Plasma metabolites of uninfected female CAST/EiJ mice (rows 1–219 of 658)

CAST/EiJ is a wild-derived inbred strain of the subspecies Mus musculus castaneus, genetically distant from classical laboratory mice. Uninfected females given a vehicle injection provided plasma by cardiac puncture as controls for a study of Plasmodium chabaudi malaria across diverse strains. Metabolites were measured by untargeted GC/LC-MS.

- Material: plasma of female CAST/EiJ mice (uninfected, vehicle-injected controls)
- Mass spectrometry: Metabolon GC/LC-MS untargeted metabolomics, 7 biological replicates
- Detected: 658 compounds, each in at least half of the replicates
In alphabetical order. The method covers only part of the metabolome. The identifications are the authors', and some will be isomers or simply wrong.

1,2,3-Benzenetriol sulfate; 1,5-Anhydroglucitol; 1-Carboxyethylisoleucine; 1-Carboxyethylleucine; 1-Carboxyethylphenylalanine; 1-Carboxyethyltyrosine: detected in 6 of 7; 1-Carboxyethylvaline; 1-Methyl-4-imidazoleacetic acid; 1-Methyl-5-imidazoleacetic acid; 1-Methyladenosine; 1-Methylhistamine; 1-Methylhistidine: detected in 5 of 7; 1-Methylinosine; 1-Methylnicotinamide; 1-Pyrroline-5-carboxylic acid: detected in 5 of 7; 1-Ribosylimidazoleacetic acid (tentative); 12,13-DiHOME; 12-HEPE; 12-HETE; 12-HHTrE: detected in 5 of 7; 13-HODE or 9-HODE; 14-HDoHE or 17-HDoHE; 16-Hydroxypalmitic acid; 18-Methylnonadecanoic acid: detected in 4 of 7; 2'-Deoxycytidine; 2'-Deoxyuridine; 2'-O-Methylcytidine; 2'-O-Methyluridine.
2,3-Dihydroxy-5-methylthio-4-pentenoic acid (tentative); 2,3-Dihydroxyisovaleric acid; 2,6-Dihydroxybenzoic acid; 2,8-Quinolinediol sulfate: detected in 6 of 7; 2-(4-Hydroxyphenyl)propionic acid; 2-Aminoadipic acid: detected in 5 of 7; 2-Aminoheptanoic acid; 2-Aminooctanoic acid; 2-Aminophenol sulfate; 2-Butenoylglycine; 2-Furoylglycine: detected in 6 of 7; 2-Hydroxy-3-methylvaleric acid; 2-Hydroxyadipic acid; 2-Hydroxybutyric acid or 2-Hydroxyisobutyric acid; 2-Hydroxydecanoic acid; 2-Hydroxyglutaric acid; 2-Hydroxyisocaproic acid; 2-Hydroxyisovaleric acid; 2-Hydroxylauric acid; 2-Hydroxyoctanoic acid; 2-Hydroxypalmitic acid: detected in 6 of 7; 2-Hydroxyphenylacetic acid; 2-Hydroxystearic acid: detected in 4 of 7; 2-Isopropylmalic acid; 2-Methylbutyrylglycine; 2-Oxindole-3-acetic acid; 2-Oxoadipic acid; 2-Oxoarginine (tentative).
2-Oxoglutaric acid; 2S,3R-Dihydroxybutyric acid: detected in 5 of 7; 3,4-Dihydroxybutyric acid; 3-(3-Hydroxyphenyl)propionic acid: detected in 6 of 7; 3-(3-Hydroxyphenyl)propionic acid sulfate; 3-(4-Hydroxyphenyl)lactic acid; 3-(4-Hydroxyphenyl)propionic acid; 3-Hydroxy-2-ethylpropionic acid; 3-Hydroxy-3-methylglutaric acid; 3-Hydroxyadipic acid (tentative); 3-Hydroxybutyric acid; 3-Hydroxycinnamic acid sulfate: detected in 4 of 7; 3-Hydroxydecanoic acid; 3-Hydroxydodecanoic acid; 3-Hydroxyhexanoic acid; 3-Hydroxyisobutyric acid: detected in 5 of 7; 3-Hydroxyisovaleric acid; 3-Hydroxyoctanoic acid; 3-Hydroxyoleic acid (tentative): detected in 4 of 7; 3-Hydroxypropylmercapturic acid; 3-Hydroxypyridine sulfate; 3-Hydroxysebacic acid; 3-Hydroxystearic acid; 3-Hydroxytetradecanoic acid; 3-Methoxytyrosine; 3-Methyl-2-oxobutanoic acid; 3-Methyl-2-oxopentanoic acid; 3-Methylcrotonylglycine.
3-Methylglutaconic acid; 3-Methylhistidine; 3-Phenylpropanoic acid; 3-Phosphoglyceric acid; 3-Ureidoisobutyric acid: detected in 6 of 7; 3-Ureidopropionic acid; 4-Acetamidobutanoic acid; 4-Allylphenol sulfate: detected in 4 of 7; 4-Ethylcatechol sulfate: detected in 5 of 7; 4-Guanidinobutanoic acid; 4-Hydroxybutyric acid: detected in 6 of 7; 4-Hydroxycinnamic acid; 4-Hydroxycinnamic acid sulfate; 4-Hydroxyhippuric acid; 4-Hydroxyphenylacetic acid: detected in 6 of 7; 4-Hydroxyphenylacetic acid sulfate; 4-Hydroxyphenylpyruvic acid; 4-Methoxyphenol sulfate: detected in 5 of 7; 4-Methyl-2-oxopentanoic acid; 4-Methylcatechol sulfate; 4-Methylhexanoylglycine; 4-Pyridoxic acid; 4-Vinylphenol sulfate; 5'-Methylthioadenosine; 5,6-Dihydrouracil; 5,6-Dihydrouridine; 5-Hydroxyhexanoic acid; 5-Hydroxyindoleacetic acid.
5-Hydroxylysine: detected in 6 of 7; 5-Methyl-2'-deoxycytidine; 5-Methyluridine; 6-Hydroxyindole sulfate: detected in 6 of 7; 6-Oxopiperidine-2-carboxylic acid: detected in 6 of 7; 7-Ketodeoxycholic acid; 7-Methylguanine; 7alpha-Hydroxy-3-oxo-4-cholestenoic acid; 9,10-DiHOME; Adenine; Adenosine; Adipic acid; ADMA or SDMA; ADP-ribose; Alanine; Allantoin; alpha-Ketoglutaramate (tentative): detected in 6 of 7; alpha-Tocopherol; AMP; Anserine; Arabinose: detected in 6 of 7; Arabitol or Xylitol; Arabonic acid or Xylonic acid; Arachidonic acid; Arginine; Argininic acid (tentative); Asparagine; Aspartic acid.
Azelaic acid; Benzoic acid; beta-Muricholic acid; beta-Sitosterol; Betaine; Bilirubin (tentative): detected in 5 of 7; Biliverdin; Biopterin: detected in 6 of 7; Butyrylglycine; C-Glycosyltryptophan; Caffeic acid sulfate; cAMP; Campesterol; CAR 10:0: detected in 6 of 7; CAR 10:1; CAR 12:0; CAR 12:1; CAR 14:0; CAR 14:1 (tentative); CAR 15:0 (tentative); CAR 16:0; CAR 16:0;OH; CAR 16:1 (tentative); CAR 17:0 (tentative); CAR 18:0; CAR 18:1; CAR 18:1;DC (tentative); CAR 18:1;OH.
CAR 18:2 (tentative): detected in 6 of 7; CAR 18:3 (tentative); CAR 20:0 (tentative); CAR 20:1 (tentative); CAR 20:2 (tentative); CAR 20:3 (tentative); CAR 20:4; CAR 22:0 (tentative); CAR 22:1 (tentative): detected in 4 of 7; CAR 24:0 (tentative); CAR 24:1 (tentative); CAR 2:0; CAR 3:0; CAR 4:0; CAR 4:0;OH; CAR 5:0; CAR 5:0;DC; CAR 6:0; CAR 6:0;DC; CAR 6:0;OH; CAR 8:0; Carboxyethyl-GABA; Carnitine; Carnosine; Carotene diol; Catechol sulfate; Cer 17:1;O2/16:0 (tentative); Cer 18:0;O2/16:0.
Cer 18:1;O2/14:0 or Cer 16:1;O2/16:0 (tentative): detected in 4 of 7; Cer 18:1;O2/16:0; Cer 18:1;O2/18:0 (tentative); Cer 18:1;O2/24:2 (tentative); Cer 18:2;O2/22:0 (tentative); Cer 38:1;O2 (tentative); Cer 40:2;O2 (tentative); Cholest-4-en-3-one; Cholesterol; Cholic acid; Choline; Cinnamoylglycine; Citric acid; Citrulline; CMPF (tentative); Corticosterone; Creatine; Creatinine; Cysteine; Cysteine-glutathione disulfide; Cystine; Cytidine; Cytosine.

Soy isoflavones and their conjugates, and microbial metabolites such as hippuric acid and indoxyl sulfate, reflect diet and gut flora.